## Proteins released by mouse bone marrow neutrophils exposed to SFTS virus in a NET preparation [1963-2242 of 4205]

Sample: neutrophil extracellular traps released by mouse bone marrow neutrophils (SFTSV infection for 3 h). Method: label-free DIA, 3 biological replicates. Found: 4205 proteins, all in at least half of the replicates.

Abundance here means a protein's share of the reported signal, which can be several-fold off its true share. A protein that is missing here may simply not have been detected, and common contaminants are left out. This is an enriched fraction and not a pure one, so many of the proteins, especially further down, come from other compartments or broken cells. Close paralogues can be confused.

gene,protein,share (ppm),found in,usual location
Reps1,RalBP1-associated Eps domain-containing protein 1,43,3/3,membrane and clathrin-coated pit
Btg1,Protein BTG1,43,2/3,
Tes,Testin,43,3/3,cytoplasm and cell junction
Ap3m1,AP-3 complex subunit mu-1,43,3/3,Golgi and cytoplasmic vesicle membrane
Lman1,Protein ERGIC-53,43,3/3,endoplasmic reticulum and Golgi
Htra1,Serine protease HTRA1,43,3/3,cell membrane and secreted
Ddx42,ATP-dependent RNA helicase DDX42,43,3/3,cytoplasm and nucleus
Gne,Bifunctional UDP-N-acetylglucosamine 2-epimerase/N-acetylmannosamine kinase,43,3/3,cytoplasm and cytosol
Acan,Aggrecan core protein,43,3/3,secreted and extracellular space
Orm1,Alpha-1-acid glycoprotein 1,43,3/3,secreted
Cdkn2d,Cyclin-dependent kinase 4 inhibitor D,43,3/3,nucleus and cytoplasm
Mycbp,c-Myc-binding protein,43,3/3,cytoplasm and nucleus
Rbm15,RNA-binding protein 15,43,3/3,nucleus and nucleoplasm
Scyl1,N-terminal kinase-like protein,42,3/3,cytoplasm and cytoskeleton
Babam2,BRISC and BRCA1-A complex member 2,42,3/3,cytoplasm and nucleus
Actr1b,Beta-centractin,42,3/3,cytoplasm and cytoskeleton
Ppp4r3a,Serine/threonine-protein phosphatase 4 regulatory subunit 3A,42,3/3,cytoplasm and cytoskeleton
Sec23ip,SEC23-interacting protein,42,3/3,cytoplasmic vesicle and copii-coated vesicle membrane
Tinagl1,Tubulointerstitial nephritis antigen-like,42,3/3,secreted
Alad,Delta-aminolevulinic acid dehydratase,42,3/3,cytoplasm and cytosol
Atg5,Autophagy protein 5,42,3/3,cytoplasm and preautophagosomal structure membrane
Ext1,Exostosin-1,42,3/3,Golgi and endoplasmic reticulum
Qdpr,Dihydropteridine reductase,42,3/3,
Pof1b,Protein POF1B,42,3/3,cell junction and tight junction
Asap1,"Arf-GAP with SH3 domain, ANK repeat and PH domain-containing protein 1",42,3/3,cytoplasm and membrane
Dync1li1,Cytoplasmic dynein 1 light intermediate chain 1,42,3/3,cytoplasm and chromosome
Stat5b,Signal transducer and activator of transcription 5B,42,3/3,cytoplasm and nucleus
Ubfd1,Ubiquitin domain-containing protein UBFD1,42,3/3,
Trip10,Cdc42-interacting protein 4,42,3/3,cytoplasm and cytoskeleton
Smarcc2,SWI/SNF complex subunit SMARCC2,42,3/3,nucleus
Ric8a,Chaperone Ric-8A,42,3/3,cytoplasm and cell cortex
Nat2,Arylamine N-acetyltransferase 2,42,3/3,cytoplasm
Rab11fip1,Rab11 family-interacting protein 1,42,3/3,recycling endosome and cytoplasmic vesicle
Rbm22,Pre-mRNA-splicing factor RBM22,42,3/3,nucleus and cytoplasm
Nfkb2,Nuclear factor NF-kappa-B p100 subunit,42,3/3,nucleus and cytoplasm
Ppil3,Peptidyl-prolyl cis-trans isomerase-like 3,42,3/3,
Bmx,Cytoplasmic tyrosine-protein kinase BMX,42,3/3,cytoplasm
Snw1,SNW domain-containing protein 1,42,3/3,nucleus
Pea15,Astrocytic phosphoprotein PEA-15,42,3/3,cytoplasm
Arhgap27,Rho GTPase-activating protein 27,42,3/3,cytoplasm and membrane
Sorl1,Sortilin-related receptor,42,3/3,Golgi and endosome membrane
Dhx36,ATP-dependent DNA/RNA helicase DHX36,41,3/3,nucleus and cytoplasm
Mta1/Mta3/Mta2,Metastasis-associated protein MTA1,41,3/3,nucleus and cytoplasm
Naa25,"N-alpha-acetyltransferase 25, NatB auxiliary subunit",41,3/3,cytoplasm
Gar1,H/ACA ribonucleoprotein complex subunit 1,41,3/3,nucleus and nucleolus
Lactb2,Endoribonuclease LACTB2,41,3/3,mitochondrion
Lpcat2,Lysophosphatidylcholine acyltransferase 2,41,3/3,endoplasmic reticulum and Golgi
Serpine2,Glia-derived nexin,41,3/3,secreted and extracellular space
Rin3,Ras and Rab interactor 3,41,3/3,cytoplasm and cytoplasmic vesicle
Rock2,Rho-associated protein kinase 2,41,3/3,cytoplasm and cell membrane
Arhgap9,Rho GTPase activating protein 9,41,3/3,
Rfc2,Replication factor C subunit 2,41,3/3,nucleus
Fcn2,Ficolin-2,41,3/3,secreted
Rnps1,RNA-binding protein with serine-rich domain 1,41,3/3,nucleus and cytoplasm
Hectd3,E3 ubiquitin-protein ligase HECTD3,41,3/3,cytoplasm and perinuclear region
Ubr1,E3 ubiquitin-protein ligase UBR1,41,2/3,cytoplasm and cytosol
Aldh1a2,Retinal dehydrogenase 2,41,3/3,cytoplasm
Ppm1f,Protein phosphatase 1F,41,3/3,
Pls1,Plastin-1,41,3/3,cytoplasm and cell projection
Mblac1,Metallo-beta-lactamase domain-containing protein 1,41,3/3,cytoplasm and cytosol
Fuca1,Tissue alpha-L-fucosidase,41,3/3,lysosome
Ppp4r2,Serine/threonine-protein phosphatase 4 regulatory subunit 2,41,3/3,cytoplasm and cytoskeleton
Cdk2ap1/Cdk2ap2,Cyclin-dependent kinase 2-associated protein 1,41,3/3,nucleus and chromosome
Ncapg,"Non-SMC condensin I complex, subunit G",41,3/3,
Reep5,Receptor expression-enhancing protein 5,41,3/3,endoplasmic reticulum and sarcoplasmic reticulum membrane
Dip2b,Disco-interacting protein 2 homolog B,41,3/3,cell projection and dendrite
Washc4,WASH complex subunit 4,41,3/3,early endosome
Cyb5r4,Cytochrome b5 reductase 4,41,3/3,endoplasmic reticulum
Usp15,Ubiquitin carboxyl-terminal hydrolase 15,41,3/3,cytoplasm and nucleus
Pdhb,"Pyruvate dehydrogenase E1 component subunit beta, mitochondrial",41,3/3,mitochondrion
Lima1,LIM domain and actin-binding protein 1,41,3/3,cytoplasm and cell junction
Ctnnbl1,Beta-catenin-like protein 1,41,3/3,nucleus
Cfdp1,Craniofacial development protein 1,41,3/3,chromosome and centromere
Cltb,Clathrin light chain B,40,3/3,cytoplasmic vesicle membrane and membrane
Nisch,Nischarin,40,3/3,cell membrane and cytoplasm
Cd2ap,CD2-associated protein,40,3/3,cytoplasm and cytoskeleton
Zranb2,Zinc finger Ran-binding domain-containing protein 2,40,3/3,nucleus
Tusc1,Tumor suppressor candidate gene 1 protein homolog,40,3/3,
Gng12,Guanine nucleotide-binding protein G(I)/G(S)/G(O) subunit gamma-12,40,3/3,cell membrane
Eif5b,Eukaryotic translation initiation factor 5B,40,3/3,cytoplasm
Mapkapk2,MAP kinase-activated protein kinase 2,40,3/3,cytoplasm and nucleus
Eps15l1,Epidermal growth factor receptor substrate 15-like 1,40,3/3,cell membrane and nucleus
Arl2,ADP-ribosylation factor-like protein 2,40,3/3,mitochondrion and cytoplasm
Ubr5,E3 ubiquitin-protein ligase UBR5,40,3/3,nucleus and cytoplasm
Top2b,DNA topoisomerase 2-beta,40,3/3,nucleus and nucleolus
Pdlim1,PDZ and LIM domain protein 1,40,3/3,cytoplasm and cytoskeleton
Plrg1,Pleiotropic regulator 1,40,3/3,nucleus
Crabp1,Cellular retinoic acid-binding protein 1,40,3/3,cytoplasm
Ovgp1,Oviduct-specific glycoprotein,40,3/3,cytoplasmic vesicle and secretory vesicle
Wdr5,WD repeat-containing protein 5,40,3/3,nucleus
Nrp2,Neuropilin-2,40,3/3,membrane
Dnm3,Dynamin-3,40,3/3,cytoplasm and cytoskeleton
Gpkow,G-patch domain and KOW motifs-containing protein,40,3/3,nucleus
Tnfaip6,Tumor necrosis factor-inducible gene 6 protein,40,3/3,secreted
Mien1,Migration and invasion enhancer 1,40,3/3,cytoplasm and cytosol
Ubtf,Nucleolar transcription factor 1,40,3/3,nucleus and nucleolus
Mrto4,mRNA turnover protein 4 homolog,40,3/3,nucleus and nucleolus
Ano6,Anoctamin-6,40,3/3,cell membrane
Ace,Angiotensin-converting enzyme,40,3/3,cell membrane and cytoplasm
Atxn10,Ataxin-10,40,3/3,cytoplasm and perinuclear region
Ptgfrn,Prostaglandin F2 receptor negative regulator,40,3/3,endoplasmic reticulum and Golgi
Tbc1d2,TBC1 domain family member 2A,39,3/3,cytoplasm and cytoplasmic vesicle
Tcirg1,V-type proton ATPase subunit a,39,3/3,
Ralb,Ras-related protein Ral-B,39,3/3,cell membrane and midbody
Armt1,Damage-control phosphatase ARMT1,39,3/3,
Psip1,PC4 and SFRS1-interacting protein,39,3/3,nucleus
Rbm25,RNA-binding protein 25,39,3/3,nucleus and cytoplasm
Nle1,Notchless protein homolog 1,39,3/3,nucleus and nucleolus
Metap1,Methionine aminopeptidase 1,39,3/3,cytoplasm
Ybx1,Y-box-binding protein 1,39,3/3,cytoplasm and nucleus
Pxdn,Peroxidasin homolog,39,3/3,secreted and extracellular space
Atp6v1c1,V-type proton ATPase subunit C 1,39,3/3,cytoplasmic vesicle and secretory vesicle
Wdfy4,WD repeat- and FYVE domain-containing protein 4,39,3/3,early endosome and endoplasmic reticulum
Hmox1,Heme oxygenase 1,39,3/3,endoplasmic reticulum
Eif1/Eif1b,Eukaryotic translation initiation factor 1,39,3/3,cytoplasm
Akr7a2,Aflatoxin B1 aldehyde reductase member 2,39,3/3,mitochondrion and Golgi
Hdc,Histidine decarboxylase,39,3/3,
Il1rap,Interleukin-1 receptor accessory protein,39,3/3,cell membrane and secreted
Nln,"Neurolysin, mitochondrial",39,3/3,mitochondrion and cytoplasm
Carm1,Histone-arginine methyltransferase CARM1,39,3/3,nucleus and cytoplasm
Prps1,Ribose-phosphate pyrophosphokinase 1,39,3/3,
Exoc4,Exocyst complex component 4,39,3/3,midbody and midbody ring
Swap70,Switch-associated protein 70,39,3/3,cytoplasm and cell membrane
Syne2,Nesprin-2,39,3/3,nucleus and sarcoplasmic reticulum membrane
Stat6,Signal transducer and transcription activator 6,39,3/3,cytoplasm and nucleus
Col9a1,Collagen alpha-1(IX) chain,39,3/3,secreted and extracellular space
Aimp1,Aminoacyl tRNA synthase complex-interacting multifunctional protein 1,39,3/3,nucleus and cytoplasm
Rflnb,Refilin-B,38,3/3,cytoplasm and cytoskeleton
Olfml2b,Olfactomedin-like protein 2B,38,3/3,secreted
Prpf4,U4/U6 small nuclear ribonucleoprotein Prp4,38,3/3,nucleus
Vps28,Vacuolar protein sorting-associated protein 28 homolog,38,3/3,cell membrane and late endosome membrane
Ssr4,Translocon-associated protein subunit delta,38,3/3,endoplasmic reticulum
Asrgl1,Isoaspartyl peptidase/L-asparaginase,38,3/3,cytoplasm
Ubash3a,Ubiquitin-associated and SH3 domain-containing protein A,38,3/3,cytoplasm and nucleus
Rnf25,E3 ubiquitin-protein ligase RNF25,38,3/3,cytoplasm
Msh2,DNA mismatch repair protein Msh2,38,3/3,nucleus and chromosome
Ppp2r2d,Serine/threonine-protein phosphatase 2A 55 kDa regulatory subunit B delta isoform,38,3/3,cytoplasm
Mpp1,55 kDa erythrocyte membrane protein,38,3/3,cell membrane and cell projection
Sdcbp,Syntenin-1,38,3/3,cell junction and focal adhesion
Exosc9,Exosome complex component RRP45,38,3/3,cytoplasm and nucleus
Skic8,Superkiller complex protein 8,38,3/3,nucleus and cytoplasm
Tbc1d10b,TBC1 domain family member 10B,38,3/3,cytoplasm
Mars1,"Methionine--tRNA ligase, cytoplasmic",38,3/3,cytoplasm and cytosol
Slc4a2,Anion exchange protein 2,38,3/3,apical cell membrane and basolateral cell membrane
Arhgef18,Rho guanine nucleotide exchange factor 18,38,3/3,cytoplasm and cytoskeleton
Plcl2,Inactive phospholipase C-like protein 2,38,3/3,cytoplasm
Hdac1,Histone deacetylase 1,38,3/3,nucleus
Ptprj,Receptor-type tyrosine-protein phosphatase eta,38,3/3,cell membrane and cell projection
Mob2,MOB kinase activator 2,38,3/3,nucleus and cytoplasm
Ahsp,Alpha-hemoglobin-stabilizing protein,38,3/3,cytoplasm
Fbxo22,F-box only protein 22,38,3/3,cytoplasm and myofibril
Hk2,Hexokinase-2,38,3/3,mitochondrion and cytoplasm
Eny2,Transcription and mRNA export factor ENY2,37,3/3,nucleus and nucleoplasm
Gnas,Guanine nucleotide-binding protein G(s) subunit alpha isoforms short,37,3/3,cell membrane
Acss2,"Acetyl-coenzyme A synthetase, cytoplasmic",37,3/3,cytoplasm and cytosol
Igfals,Insulin-like growth factor-binding protein complex acid labile subunit,37,3/3,secreted and extracellular space
Snx5,Sorting nexin-5,37,3/3,endosome and early endosome
Prkrip1,PRKR-interacting protein 1,37,3/3,nucleus and nucleolus
Cpsf3,Cleavage and polyadenylation specificity factor subunit 3,37,3/3,nucleus
Pds5a,Sister chromatid cohesion protein PDS5 homolog A,37,3/3,nucleus
Map1b,Microtubule-associated protein 1B,37,3/3,cytoplasm and cytoskeleton
Atxn2l,Ataxin-2-like protein,37,3/3,membrane and cytoplasm
Por,NADPH--cytochrome P450 reductase,37,3/3,endoplasmic reticulum
Zfp36,mRNA decay activator protein ZFP36,37,3/3,nucleus and cytoplasm
Sart1,U4/U6.U5 tri-snRNP-associated protein 1,37,3/3,nucleus
Abraxas2,BRISC complex subunit Abraxas 2,37,3/3,cytoplasm and nucleus
Polr2c,DNA-directed RNA polymerase II subunit RPB3,37,3/3,nucleus
Csnk1a1,Casein kinase I isoform alpha,37,3/3,cytoplasm and cytoskeleton
Zc3hav1,Zinc finger CCCH-type antiviral protein 1,37,3/3,cytoplasm and nucleus
Exoc3,Exocyst complex component 3,37,3/3,cytoplasm and perinuclear region
Papss1,Bifunctional 3'-phosphoadenosine 5'-phosphosulfate synthase 1,37,3/3,
Cdc40,Pre-mRNA-processing factor 17,37,3/3,nucleus
Cdk11b,Cyclin-dependent kinase 11B,37,3/3,
Fstl5,Follistatin-related protein 5,37,3/3,secreted
Oat,"Ornithine aminotransferase, mitochondrial",37,3/3,mitochondrion
Rbm38,RNA-binding protein 38,37,3/3,cytoplasm and cytosol
Eif2s3y,"Eukaryotic translation initiation factor 2 subunit 3, Y-linked",37,3/3,
Isg15,Ubiquitin-like protein ISG15,37,3/3,cytoplasm and secreted
Ggh,Gamma-glutamyl hydrolase,36,3/3,secreted and extracellular space
Plaur,Urokinase plasminogen activator surface receptor,36,3/3,cell membrane and secreted
Lsm14a,Protein LSM14 homolog A,36,3/3,cytoplasm and p-body
Map3k20,Mitogen-activated protein kinase kinase kinase 20,36,3/3,cytoplasm and nucleus
Mmp25,Matrix metalloproteinase-25,36,3/3,cell membrane
Npl,N-acetylneuraminate lyase,36,3/3,cytoplasm
Ttc38,Tetratricopeptide repeat protein 38,36,3/3,
Tmsb15b1,Thymosin beta,36,3/3,
Cdk1,Cyclin-dependent kinase 1,36,3/3,nucleus and cytoplasm
Foxk1,Forkhead box protein K1,36,3/3,nucleus and cytoplasm
Mgam,Maltase-glucoamylase,36,3/3,
Exosc6,Exosome complex component MTR3,36,3/3,cytoplasm and nucleus
Rpa1,Replication protein A 70 kDa DNA-binding subunit,36,3/3,nucleus and pml body
Ubqln1,Ubiquilin-1,36,3/3,nucleus and cytoplasm
Treml1,Trem-like transcript 1 protein,36,3/3,cell membrane and cytoplasm
Arl8b,ADP-ribosylation factor-like protein 8B,36,3/3,late endosome membrane and lysosome
Arid1a,AT-rich interactive domain-containing protein 1A,36,3/3,nucleus
Dlg1,Disks large homolog 1,36,3/3,cell membrane and basolateral cell membrane
Rnf20,E3 ubiquitin-protein ligase BRE1A,36,3/3,nucleus
Get4,Golgi to ER traffic protein 4 homolog,36,3/3,cytoplasm and cytosol
Pirb,Paired immunoglobulin-like receptor B,36,3/3,cell membrane
Hpx,Hemopexin,36,3/3,secreted
Pzp,Pregnancy zone protein,36,3/3,secreted
Fcho2,F-BAR domain only protein 2,36,3/3,membrane and clathrin-coated pit
Drg1,Developmentally-regulated GTP-binding protein 1,36,3/3,nucleus and cytoplasm
Ppif,"Peptidyl-prolyl cis-trans isomerase F, mitochondrial",36,3/3,mitochondrion
Efemp2,EGF-containing fibulin-like extracellular matrix protein 2,36,3/3,secreted and extracellular space
Eipr1,EARP and GARP complex-interacting protein 1,36,3/3,Golgi
Npnt,Nephronectin,36,3/3,secreted and extracellular space
Polr2e,"DNA-directed RNA polymerases I, II, and III subunit RPABC1",36,3/3,nucleus and nucleolus
Gpcpd1,Glycerophosphocholine phosphodiesterase GPCPD1,36,3/3,cytoplasm and cytosol
Lig1,DNA ligase 1,36,3/3,nucleus
Ado,2-aminoethanethiol dioxygenase,36,3/3,
Tuba8,Tubulin alpha-8 chain,36,3/3,cytoplasm and cytoskeleton
Max,Protein max,36,3/3,nucleus and cell projection
Fhip2a,FHF complex subunit HOOK interacting protein 2A,35,3/3,
Fkbp15,FK506-binding protein 15,35,3/3,cytoplasm and cell projection
Snrpb2,U2 small nuclear ribonucleoprotein B'',35,3/3,nucleus
Fmr1,Fragile X messenger ribonucleoprotein 1,35,3/3,cytoplasm and cytoplasmic ribonucleoprotein granule
Nup93,Nuclear pore complex protein Nup93,35,3/3,nucleus and nuclear pore complex
Unc13d,Protein unc-13 homolog D,35,3/3,cytoplasm and membrane
Bid,BH3-interacting domain death agonist,35,3/3,cytoplasm and mitochondrion
Osbpl2,Oxysterol-binding protein-related protein 2,35,3/3,cytoplasm and cytosol
Etfa,"Electron transfer flavoprotein subunit alpha, mitochondrial",35,3/3,mitochondrion
Mgst1,Microsomal glutathione S-transferase 1,35,3/3,endoplasmic reticulum and mitochondrion
Rbm12,RNA-binding protein 12,35,3/3,nucleus
Tle3,Transducin-like enhancer protein 3,35,3/3,nucleus
Mettl26,Methyltransferase-like 26,35,3/3,
Serpina1d,Alpha-1-antitrypsin 1-4,35,3/3,secreted
Tbc1d1,TBC1 domain family member 1,35,3/3,nucleus
Csde1,Cold shock domain-containing protein E1,35,3/3,cytoplasm and stress granule
Acadl,"Long-chain specific acyl-CoA dehydrogenase, mitochondrial",35,3/3,mitochondrion
Hsbp1,Heat shock factor-binding protein 1,35,3/3,nucleus
Fbn1,Fibrillin-1,35,3/3,secreted and extracellular space
Tubgcp4,Gamma-tubulin complex component 4,35,3/3,cytoplasm and cytoskeleton
Galt,Galactose-1-phosphate uridylyltransferase,35,3/3,
Bloc1s1,Biogenesis of lysosome-related organelles complex 1 subunit 1,35,3/3,mitochondrion and cytoplasm
Gcc2,GRIP and coiled-coil domain-containing protein 2,35,3/3,cytoplasm and Golgi
Atp5pd,"ATP synthase peripheral stalk subunit d, mitochondrial",35,3/3,mitochondrion
Ppat,Amidophosphoribosyltransferase,35,3/3,
Cggbp1,CGG triplet repeat-binding protein 1,35,3/3,nucleus
Cracdl,Capping protein inhibiting regulator of actin like,35,3/3,
Eef1e1,Eukaryotic translation elongation factor 1 epsilon-1,35,3/3,cytoplasm and nucleus
Thyn1,Thymocyte nuclear protein 1,35,3/3,nucleus
Cul5,Cullin-5,35,3/3,nucleus
Aifm1,"Apoptosis-inducing factor 1, mitochondrial",35,3/3,mitochondrion and cytoplasm
Polr2b,DNA-directed RNA polymerase II subunit RPB2,35,3/3,nucleus
Selenof,Selenoprotein F,35,3/3,endoplasmic reticulum
Plekho2,Pleckstrin homology domain-containing family O member 2,35,3/3,
Cmbl,Carboxymethylenebutenolidase homolog,35,3/3,cytoplasm and cytosol
Cp,Ceruloplasmin,35,3/3,secreted
Asf1a,Histone chaperone ASF1A,35,3/3,nucleus and chromosome
Irak4,Interleukin-1 receptor-associated kinase 4,35,3/3,cytoplasm
Tnfaip2,Tumor necrosis factor alpha-induced protein 2,35,3/3,
Cog7,Conserved oligomeric Golgi complex subunit 7,35,3/3,Golgi
Sema4d,Semaphorin-4D,35,3/3,cell membrane
Rab4b,Ras-related protein Rab-4B,34,3/3,cell membrane and early endosome membrane
Farsa,Phenylalanine--tRNA ligase alpha subunit,34,3/3,cytoplasm
Rraga,Ras-related GTP-binding protein A,34,3/3,cytoplasm and nucleus
Aqr,RNA helicase aquarius,34,3/3,nucleus and nucleoplasm
Spag9,C-Jun-amino-terminal kinase-interacting protein 4,34,3/3,cytoplasm and perinuclear region
Mark2,Serine/threonine-protein kinase MARK2,34,3/3,cell membrane and lateral cell membrane
Ccdc25,Coiled-coil domain-containing protein 25,34,3/3,cell membrane and endomembrane system
Vav3,Guanine nucleotide exchange factor VAV3,34,3/3,
Serpina1a/Serpina1c,Alpha-1-antitrypsin 1-1,34,3/3,secreted
Lrch4,Leucine-rich repeat and calponin homology domain-containing protein 4,34,3/3,cell membrane
Lipa,Lysosomal acid lipase/cholesteryl ester hydrolase,34,3/3,lysosome
Fgd3,"FYVE, RhoGEF and PH domain-containing protein 3",34,3/3,cytoplasm and cytoskeleton
Pithd1,PITH domain-containing protein 1,34,3/3,cytoplasm
Mtmr9,Myotubularin-related protein 9,34,3/3,cytoplasm and cell projection
Prkar2a,cAMP-dependent protein kinase type II-alpha regulatory subunit,34,3/3,cytoplasm and cell membrane
Polr2a,DNA-directed RNA polymerase II subunit RPB1,34,3/3,nucleus and cytoplasm
Pde12,"2',5'-phosphodiesterase 12",34,3/3,mitochondrion
Ncstn,Nicastrin,34,3/3,membrane and cytoplasmic vesicle membrane
Septin8,Septin-8,34,3/3,cytoplasm and cytoskeleton
H2-K1,"H-2 class I histocompatibility antigen, K-B alpha chain",34,3/3,membrane
Tssc4,U5 small nuclear ribonucleoprotein TSSC4,34,3/3,nucleus and cytoplasm
Ppp1r18,Phostensin,34,3/3,cytoplasm and cytoskeleton
Exoc7,Exocyst complex component 7,34,3/3,cytoplasm and cytosol
Dnajc7,DnaJ homolog subfamily C member 7,34,3/3,cytoplasm and nucleus
Atp5f1c,"ATP synthase F(1) complex subunit gamma, mitochondrial",34,3/3,mitochondrion
Sin3a,Paired amphipathic helix protein Sin3a,34,3/3,nucleus and nucleolus